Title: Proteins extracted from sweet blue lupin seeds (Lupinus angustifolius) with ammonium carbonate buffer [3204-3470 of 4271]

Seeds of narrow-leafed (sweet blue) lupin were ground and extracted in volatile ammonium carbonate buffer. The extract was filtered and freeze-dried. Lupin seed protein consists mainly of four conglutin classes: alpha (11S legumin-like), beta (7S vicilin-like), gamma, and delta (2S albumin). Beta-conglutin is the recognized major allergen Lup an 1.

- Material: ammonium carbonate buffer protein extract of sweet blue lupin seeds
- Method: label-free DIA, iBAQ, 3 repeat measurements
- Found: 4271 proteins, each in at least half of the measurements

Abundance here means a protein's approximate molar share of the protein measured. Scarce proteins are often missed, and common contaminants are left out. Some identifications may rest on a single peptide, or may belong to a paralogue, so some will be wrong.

3204. TanjilG_14009 (Topo IIA-type catalytic domain-containing protein); 1.5 ppm
3205. TanjilG_23488 (peptidylprolyl isomerase); 1.5 ppm
3206. TanjilG_02307 (UGT79B92); 1.5 ppm
3207. TanjilG_04976 (Photolyase/cryptochrome alpha/beta domain-containing protein); 1.5 ppm
3208. TanjilG_29158 (S1 motif domain-containing protein); 1.5 ppm
3209. TanjilG_23706 (Malic enzyme); 1.5 ppm
3210. TanjilG_21313 (PDZ domain-containing protein); 1.5 ppm
3211. TanjilG_22354 (Ribosome-recycling factor, chloroplastic); 1.5 ppm
3212. TanjilG_23637 (Stress-response A/B barrel domain-containing protein); 1.5 ppm
3213. TanjilG_11084 (RING-type E3 ubiquitin transferase); 1.5 ppm
3214. TanjilG_20315 (Clp R domain-containing protein); 1.4 ppm
3215. TanjilG_27830 (Acetylornithine deacetylase); 1.4 ppm
3216. TanjilG_15831 (Fructose-bisphosphate aldolase); 1.4 ppm
3217. TanjilG_09877 (protein-serine/threonine phosphatase); 1.4 ppm
3218. TanjilG_15049 (Cullin-1); 1.4 ppm
3219. TanjilG_28298 (Peptidase M48 domain-containing protein); 1.4 ppm
3220. TanjilG_02521 (RRM domain-containing protein); 1.4 ppm
3221. TanjilG_16128 (tRNA (adenine(58)-N(1))-methyltransferase non-catalytic subunit TRM6); 1.4 ppm
3222. TanjilG_22571 (Peptidase C1A papain C-terminal domain-containing protein); 1.4 ppm
3223. TanjilG_18227 (glutathione transferase); 1.4 ppm
3224. A0A1J7GUV9 (Protein kinase domain-containing protein); 1.4 ppm
3225. TanjilG_19667 (Thioredoxin domain-containing protein); 1.4 ppm
3226. TanjilG_02465 (BolA-like protein); 1.4 ppm
3227. A0A1J7GW76 (PSP proline-rich domain-containing protein); 1.4 ppm
3228. TanjilG_17097 (2-carboxy-D-arabinitol-1-phosphatase); 1.4 ppm
3229. TanjilG_07047 (Vacuolar protein sorting-associated protein 54 C-terminal domain-containing protein); 1.4 ppm
3230. TanjilG_27804 (Glutamate dehydrogenase); 1.4 ppm
3231. TanjilG_14163 (PDZ domain-containing protein); 1.4 ppm
3232. TanjilG_18859 (AP-3 complex subunit beta); 1.4 ppm
3233. TanjilG_31070 (EF-hand domain-containing protein); 1.4 ppm
3234. TanjilG_05748 (SAM-dependent MTase RsmB/NOP-type domain-containing protein); 1.4 ppm
3235. TanjilG_20134 (Cleavage and polyadenylation specificity factor subunit 2); 1.4 ppm
3236. TanjilG_28562 (TFIIB-type domain-containing protein); 1.4 ppm
3237. TanjilG_25749 (Leucine-rich repeat-containing N-terminal plant-type domain-containing protein); 1.4 ppm
3238. TanjilG_24375 (Glutathione S-transferase); 1.4 ppm
3239. TanjilG_00761 (RNA helicase); 1.4 ppm
3240. A0A1J7H4G5 (Glycerol-3-phosphate dehydrogenase); 1.4 ppm
3241. TanjilG_24706 (CN hydrolase domain-containing protein); 1.4 ppm
3242. A0A4P1R0R1 (Uncharacterized protein); 1.4 ppm
3243. TanjilG_05107 (Protein kinase domain-containing protein); 1.4 ppm
3244. A0A1J7GLW2 (NADH-ubiquinone oxidoreductase 21kDa subunit N-terminal domain-containing protein); 1.4 ppm
3245. TanjilG_17508 (Signal recognition particle 14 kDa protein); 1.4 ppm
3246. TanjilG_19650 (USP domain-containing protein); 1.4 ppm
3247. TanjilG_16409 (Photosystem II stability/assembly factor); 1.4 ppm
3248. A0A1J7GKH9 (Thioredoxin domain-containing protein); 1.4 ppm
3249. TanjilG_26632 (PABS domain-containing protein); 1.4 ppm
3250. TanjilG_01647 (Methyltransferase type 11 domain-containing protein); 1.4 ppm
3251. TanjilG_22380 (Proteasome subunit beta); 1.4 ppm
3252. TanjilG_08542 (Purple acid phosphatase); 1.4 ppm
3253. TanjilG_07328 (Tubulin beta chain); 1.4 ppm
3254. TanjilG_20462 (Glycosyltransferase); 1.4 ppm
3255. TanjilG_21357 (Nematode resistance protein-like HSPRO2); 1.4 ppm
3256. TanjilG_16095 (NADP-dependent oxidoreductase domain-containing protein); 1.4 ppm
3257. TanjilG_24440 (GYF domain-containing protein); 1.4 ppm
3258. TanjilG_19996 (FYVE-type domain-containing protein); 1.4 ppm
3259. TanjilG_12106 (VHS domain-containing protein); 1.4 ppm
3260. TanjilG_06257 (Uncharacterized protein); 1.4 ppm
3261. TanjilG_24634 (U1 small nuclear ribonucleoprotein C); 1.4 ppm
3262. TanjilG_12670 (GrpE protein homolog); 1.4 ppm
3263. TanjilG_08389 (FHA domain-containing protein); 1.4 ppm
3264. TanjilG_06269 (OTU domain-containing protein); 1.4 ppm
3265. TanjilG_21150 (NAD(+) diphosphatase); 1.4 ppm
3266. TanjilG_04986 (Fibronectin type III-like domain-containing protein); 1.4 ppm
3267. TanjilG_31054 (Thymidylate kinase); 1.4 ppm
3268. TanjilG_27298 (procollagen-proline 4-dioxygenase); 1.4 ppm
3269. A0A4P1R738 (NADP-dependent malic enzyme); 1.3 ppm
3270. TanjilG_26146 (Dethiobiotin synthase); 1.3 ppm
3271. TanjilG_04675 (Pre-mRNA cleavage factor Im 25 kDa subunit); 1.3 ppm
3272. TanjilG_20442 (Translin); 1.3 ppm
3273. A0A4P1RBC0 (Agenet domain-containing protein); 1.3 ppm
3274. TanjilG_03864 (Glycosyl hydrolase family 13 catalytic domain-containing protein); 1.3 ppm
3275. TanjilG_10848 (Cell division cycle 5-like protein); 1.3 ppm
3276. TanjilG_16106 (Uncharacterized protein); 1.3 ppm
3277. TanjilG_02241 (C2 domain-containing protein); 1.3 ppm
3278. TanjilG_25321 (rRNA 2'-O-methyltransferase fibrillarin); 1.3 ppm
3279. TanjilG_14622 (N-acetyltransferase domain-containing protein); 1.3 ppm
3280. TanjilG_12140 (VHS domain-containing protein); 1.3 ppm
3281. TanjilG_28377 (mRNA guanylyltransferase); 1.3 ppm
3282. TanjilG_16534 (AP-4 complex subunit epsilon); 1.3 ppm
3283. TanjilG_27395 (Phosphoinositide phosphatase SAC9); 1.3 ppm
3284. A0A1J7GLV1 (Uncharacterized protein); 1.3 ppm
3285. TanjilG_19972 (Cleavage and polyadenylation specificity factor 160 kDa subunit); 1.3 ppm
3286. TanjilG_10989 (Serine hydroxymethyltransferase); 1.3 ppm
3287. TanjilG_10018 (Methionine aminopeptidase); 1.3 ppm
3288. TanjilG_26080 (threonine synthase); 1.3 ppm
3289. TanjilG_03627 (Small ribosomal subunit protein mS35 mitochondrial conserved domain-containing protein); 1.3 ppm
3290. TanjilG_28747 (Dihydrolipoamide acetyltransferase component of pyruvate dehydrogenase complex); 1.3 ppm
3291. TanjilG_19563 (sterol 14alpha-demethylase); 1.3 ppm
3292. TanjilG_24025 (Elongator complex protein 5); 1.3 ppm
3293. TanjilG_06782 (Uncharacterized protein); 1.3 ppm
3294. TanjilG_00846 (Calponin-homology (CH) domain-containing protein); 1.3 ppm
3295. TanjilG_07653 (ADP-ribosylation factor-like protein 2); 1.3 ppm
3296. TanjilG_08257 (DEX1 C-terminal beta-sandwich domain-containing protein); 1.3 ppm
3297. A0A394D9E3 (Uncharacterized protein); 1.3 ppm
3298. TanjilG_09634 (UDP-N-acetylglucosamine pyrophosphorylase); 1.3 ppm
3299. A0A1J7G6L1 (DNA-directed RNA polymerase subunit beta); 1.3 ppm
3300. TanjilG_11934 (Uncharacterized protein); 1.3 ppm
3301. A0A1J7GY69 (Uncharacterized protein); 1.3 ppm
3302. TanjilG_06322 (non-specific serine/threonine protein kinase); 1.3 ppm
3303. TanjilG_32768 (DNA-directed RNA polymerase); 1.3 ppm
3304. TanjilG_13789 (NF-X1-type zinc finger protein NFXL1); 1.3 ppm
3305. A0A1J7IC33 (Isoflavone synthase); 1.3 ppm
3306. TanjilG_26160 (alpha,alpha-trehalose-phosphate synthase (UDP-forming)); 1.3 ppm
3307. TanjilG_12919 (Uncharacterized protein); 1.3 ppm
3308. TanjilG_17730 (NADPH--cytochrome P450 reductase); 1.3 ppm
3309. TanjilG_25145 (Nucleolar protein 6); 1.3 ppm
3310. TanjilG_08372 (Methyltransferase); 1.3 ppm
3311. TanjilG_24873 (Cysteine protease); 1.3 ppm
3312. TanjilG_02931 (Nuclear pore complex protein NUP205); 1.3 ppm
3313. TanjilG_17507 (ATP:AMP phosphotransferase); 1.3 ppm
3314. TanjilG_14373 (RNA helicase); 1.3 ppm
3315. TanjilG_31336 (Acyl-coenzyme A oxidase); 1.3 ppm
3316. TanjilG_18740 (Protein farnesyltransferase subunit beta); 1.2 ppm
3317. TanjilG_19430 (Coatomer subunit alpha); 1.2 ppm
3318. TanjilG_28314 (Uncharacterized protein); 1.2 ppm
3319. TanjilG_08893 (Proteasome activator subunit 4); 1.2 ppm
3320. TanjilG_20225 (HTH La-type RNA-binding domain-containing protein); 1.2 ppm
3321. TanjilG_29293 (Major facilitator superfamily (MFS) profile domain-containing protein); 1.2 ppm
3322. TanjilG_20694 (NAB domain-containing protein); 1.2 ppm
3323. TanjilG_16643 (Small-subunit processome Utp12 domain-containing protein); 1.2 ppm
3324. TanjilG_30629 (Interferon-related developmental regulator N-terminal domain-containing protein); 1.2 ppm
3325. TanjilG_29305 (Xaa-Pro aminopeptidase P); 1.2 ppm
3326. A0A1J7FP04 (Peroxisomal membrane protein 11C); 1.2 ppm
3327. TanjilG_10213 (ATP-dependent Clp protease proteolytic subunit); 1.2 ppm
3328. TanjilG_32004 (Polyadenylate-binding protein); 1.2 ppm
3329. TanjilG_19076 (dihydrolipoyllysine-residue succinyltransferase); 1.2 ppm
3330. TanjilG_21746 (UspA domain-containing protein); 1.2 ppm
3331. TanjilG_19752 (Cell differentiation protein rcd1); 1.2 ppm
3332. A0A4P1RDK1 (glucose-1-phosphate adenylyltransferase); 1.2 ppm
3333. TanjilG_25242 (Urease); 1.2 ppm
3334. TanjilG_05361 (SH3 domain-containing protein); 1.2 ppm
3335. TanjilG_03978 (RRM domain-containing protein); 1.2 ppm
3336. TanjilG_05574 (Caffeoyl-CoA O-methyltransferase); 1.2 ppm
3337. TanjilG_17324 (SH3 domain-containing protein); 1.2 ppm
3338. TanjilG_17092 (Vesicle-fusing ATPase); 1.2 ppm
3339. TanjilG_19765 (Uncharacterized protein); 1.2 ppm
3340. TanjilG_08144 (Actin-related protein 7); 1.2 ppm
3341. TanjilG_16651 (Pentacotripeptide-repeat region of PRORP domain-containing protein); 1.2 ppm
3342. TanjilG_11536 (Uncharacterized protein); 1.2 ppm
3343. TanjilG_26181 (MI domain-containing protein); 1.2 ppm
3344. TanjilG_20063 (Uncharacterized protein); 1.2 ppm
3345. TanjilG_07476 (Aminotransferase class V domain-containing protein); 1.2 ppm
3346. TanjilG_14393 (3-hydroxyisobutyrate dehydrogenase); 1.2 ppm
3347. TanjilG_11785 (Thioredoxin domain-containing protein); 1.2 ppm
3348. TanjilG_06920 (Activator of Hsp90 ATPase AHSA1-like N-terminal domain-containing protein); 1.2 ppm
3349. TanjilG_23887 (Glycosyltransferase family 92 protein); 1.2 ppm
3350. TanjilG_31378 (Protein transport protein SEC23); 1.2 ppm
3351. TanjilG_03896 (Pre-mRNA-processing factor 17); 1.2 ppm
3352. TanjilG_21409 (FAS1 domain-containing protein); 1.2 ppm
3353. TanjilG_03310 (Oxysterol-binding protein); 1.2 ppm
3354. TanjilG_14087 (Vacuolar protein sorting-associated protein 45 homolog); 1.2 ppm
3355. TanjilG_32749 (cyclin-dependent kinase); 1.2 ppm
3356. TanjilG_13200 (Dienelactone hydrolase domain-containing protein); 1.2 ppm
3357. TanjilG_23641 (acid phosphatase); 1.1 ppm
3358. TanjilG_27287 (Coatomer subunit beta'); 1.1 ppm
3359. TanjilG_28363 (Transcription factor MYC/MYB N-terminal domain-containing protein); 1.1 ppm
3360. TanjilG_02832 (Choline kinase N-terminal domain-containing protein); 1.1 ppm
3361. TanjilG_19331 (TPM domain-containing protein); 1.1 ppm
3362. TanjilG_14252 (Protein SCAI); 1.1 ppm
3363. TanjilG_20955 (ubiquitinyl hydrolase 1); 1.1 ppm
3364. TanjilG_15463 (C2H2-type domain-containing protein); 1.1 ppm
3365. TanjilG_25877 (Haloacid dehalogenase-like hydrolase domain-containing protein Sgpp); 1.1 ppm
3366. TanjilG_32255 (SNARE-interacting protein KEULE); 1.1 ppm
3367. TanjilG_04456 (ASCH domain-containing protein); 1.1 ppm
3368. TanjilG_25334 (acetyl-CoA C-acyltransferase); 1.1 ppm
3369. TanjilG_26415 (Uncharacterized protein); 1.1 ppm
3370. TanjilG_19522 (Thioredoxin domain-containing protein); 1.1 ppm
3371. TanjilG_28422 (NADP-dependent oxidoreductase domain-containing protein); 1.1 ppm
3372. TanjilG_19560 (WPP domain-containing protein); 1.1 ppm
3373. TanjilG_13469 (C3H1-type domain-containing protein); 1.1 ppm
3374. TanjilG_22383 (phenylalanine--tRNA ligase); 1.1 ppm
3375. TanjilG_32026 (Complex III subunit II); 1.1 ppm
3376. TanjilG_09264 (Uncharacterized protein); 1.1 ppm
3377. TanjilG_27704 (Uncharacterized protein); 1.1 ppm
3378. TanjilG_06337 (phosphoribosylamine--glycine ligase); 1.1 ppm
3379. TanjilG_20419 (Transmembrane 9 superfamily member); 1.1 ppm
3380. A0A1J7IUG9 (Ras-related protein Rab11A); 1.1 ppm
3381. TanjilG_28882 (Transmembrane 9 superfamily member); 1.1 ppm
3382. TanjilG_05596 (Cytochrome P450 71A1); 1.1 ppm
3383. TanjilG_19598 (Exportin-7/Ran-binding protein 17 TPR repeats domain-containing protein); 1.1 ppm
3384. TanjilG_22570 (Paladin); 1.1 ppm
3385. TanjilG_24220 (26S proteasome regulatory subunit RPN7); 1.1 ppm
3386. TanjilG_17226 (RRM domain-containing protein); 1.1 ppm
3387. A0A1J7H028 (Protein kinase domain-containing protein); 1.1 ppm
3388. TanjilG_14425 (Oxysterol-binding protein); 1.1 ppm
3389. TanjilG_21808 (glutamine--fructose-6-phosphate transaminase (isomerizing)); 1.1 ppm
3390. A0A4P1RC82 (ADP/ATP translocase); 1.1 ppm
3391. A0A1J7IL03 (NADP-dependent glyceraldehyde-3-phosphate dehydrogenase); 1.1 ppm
3392. A0A1J7GSK6 (RNA helicase); 1.1 ppm
3393. TanjilG_15930 (spermidine synthase); 1.1 ppm
3394. TanjilG_05399 (Glutamate receptor); 1.1 ppm
3395. TanjilG_16353 (Ubiquitin-like modifier-activating enzyme ATG7); 1.1 ppm
3396. TanjilG_12699 (AAA+ ATPase domain-containing protein); 1.1 ppm
3397. TanjilG_14649 (Uncharacterized protein); 1.1 ppm
3398. TanjilG_26001 (P5A-ATPase transmembrane helical hairpin domain-containing protein); 1.1 ppm
3399. A0A1J7FVY8 (Uncharacterized protein); 1.1 ppm
3400. TanjilG_15337 (UBX domain-containing protein); 1.1 ppm
3401. TanjilG_32642 (HMG-Y-related protein A); 1.1 ppm
3402. TanjilG_24744 (Pirin-like protein); 1.1 ppm
3403. TanjilG_18870 (Ribulose bisphosphate carboxylase/oxygenase activase, chloroplastic); 1.1 ppm
3404. TanjilG_26064 (NADH:flavin oxidoreductase/NADH oxidase N-terminal domain-containing protein); 1.1 ppm
3405. TanjilG_06800 (Aminomethyltransferase); 1.1 ppm
3406. A0A451EHD5 (Phosphopantothenate-cysteine ligase 2-like protein); 1.1 ppm
3407. TanjilG_02666 (CP12 domain-containing protein); 1.1 ppm
3408. TanjilG_03725 (Elongator complex protein 1); 1 ppm
3409. TanjilG_03873 (Exocyst subunit Exo70 family protein); 1 ppm
3410. TanjilG_31772 (Enhancer of mRNA-decapping protein 4 WD40 repeat region domain-containing protein); 1 ppm
3411. TanjilG_17126 (Uncharacterized protein); 1 ppm
3412. A0A4P1RER1 (AP2/ERF domain-containing protein); 1 ppm
3413. TanjilG_17769 (AIG1-type G domain-containing protein); 1 ppm
3414. A0A1J7I223 (Ubiquinone biosynthesis protein); 1 ppm
3415. TanjilG_08868 (RNA helicase); 1 ppm
3416. TanjilG_29273 (RCK N-terminal domain-containing protein); 1 ppm
3417. TanjilG_13653 (RNA helicase); 1 ppm
3418. TanjilG_13570 (RRM domain-containing protein); 1 ppm
3419. TanjilG_24439 (glucan endo-1,3-beta-D-glucosidase); 1 ppm
3420. TanjilG_16706 (non-specific serine/threonine protein kinase); 1 ppm
3421. TanjilG_05293 (Uncharacterized protein); 1 ppm
3422. TanjilG_16771 (WD40 repeat-containing protein SMU1); 1 ppm
3423. TanjilG_06047 (RRM domain-containing protein); 1 ppm
3424. A0A4P1RF56 (26S proteasome regulatory subunit-like protein); 1 ppm
3425. TanjilG_04143 (PWWP domain-containing protein); 1 ppm
3426. TanjilG_00383 (GTP cyclohydrolase II); 1 ppm
3427. TanjilG_22149 (Protein ECERIFERUM 7); 1 ppm
3428. TanjilG_00714 (3-oxo-5-alpha-steroid 4-dehydrogenase C-terminal domain-containing protein); 1 ppm
3429. TanjilG_13043 (Pectin methylesterase CGR2); 1 ppm
3430. TanjilG_24943 (RRM domain-containing protein); 1 ppm
3431. TanjilG_11901 (PHD finger protein ALFIN-LIKE); 1 ppm
3432. TanjilG_11828 (DNA topoisomerase 2); 1 ppm
3433. TanjilG_28328 (AAA+ ATPase domain-containing protein); 1 ppm
3434. TanjilG_28616 (Uncharacterized protein); 0.99 ppm
3435. TanjilG_26278 (Protein kinase domain-containing protein); 0.99 ppm
3436. TanjilG_06831 (DUF3700 domain-containing protein); 0.99 ppm
3437. TanjilG_22017 (D-2-hydroxyglutarate dehydrogenase, mitochondrial); 0.99 ppm
3438. TanjilG_29976 (Bifunctional inhibitor/plant lipid transfer protein/seed storage helical domain-containing protein); 0.99 ppm
3439. A0A4P1RKK7 (RING-type domain-containing protein); 0.99 ppm
3440. TanjilG_21203 (Methyltransferase domain-containing protein); 0.99 ppm
3441. TanjilG_19315 (DJ-1/PfpI domain-containing protein); 0.99 ppm
3442. TanjilG_05756 (Large ribosomal subunit protein uL29c); 0.99 ppm
3443. TanjilG_18977 (Uncharacterized protein); 0.98 ppm
3444. TanjilG_14820 (DUF538 domain-containing protein); 0.98 ppm
3445. A0A1J7IVQ6 (Methyltransferase); 0.98 ppm
3446. TanjilG_20067 (Non-haem dioxygenase N-terminal domain-containing protein); 0.98 ppm
3447. TanjilG_03431 (HECT-type E3 ubiquitin transferase); 0.98 ppm
3448. TanjilG_07023 (Heparanase-like protein 3); 0.98 ppm
3449. TanjilG_21536 (5'-3' exoribonuclease); 0.98 ppm
3450. A0A394DB87 (poly(A)-specific ribonuclease); 0.98 ppm
3451. TanjilG_21342 (Immediate early response 3-interacting protein 1); 0.97 ppm
3452. TanjilG_09760 (Uncharacterized protein); 0.97 ppm
3453. TanjilG_08151 (DUF642 domain-containing protein); 0.97 ppm
3454. TanjilG_08174 (Thioredoxin domain-containing protein); 0.97 ppm
3455. TanjilG_07862 (Homeobox domain-containing protein); 0.97 ppm
3456. TanjilG_28699 (BAH domain-containing protein); 0.96 ppm
3457. TanjilG_25878 (Allyl alcohol dehydrogenase-like protein); 0.96 ppm
3458. TanjilG_03402 (Nucleolar protein 58); 0.95 ppm
3459. TanjilG_32316 (Prohibitin); 0.95 ppm
3460. TanjilG_27051 (30S ribosomal protein S6); 0.95 ppm
3461. A0A4P1R3X5 (IAA-alanine resistance protein 1); 0.95 ppm
3462. TanjilG_17400 (Brix domain-containing protein); 0.95 ppm
3463. TanjilG_32899 (Tubulin beta chain); 0.95 ppm
3464. TanjilG_17979 (Nucleoplasmin-like domain-containing protein); 0.95 ppm
3465. TanjilG_28770 (persulfide dioxygenase); 0.95 ppm
3466. TanjilG_27598 (aminobutyraldehyde dehydrogenase); 0.95 ppm
3467. TanjilG_21242 (PI-PLC X domain-containing protein); 0.94 ppm
3468. TanjilG_12946 (Glycosyl hydrolase family 13 catalytic domain-containing protein); 0.94 ppm
3469. TanjilG_15138 (Methionine aminopeptidase); 0.94 ppm
3470. TanjilG_11162 (3-hydroxyisobutyryl-CoA hydrolase); 0.94 ppm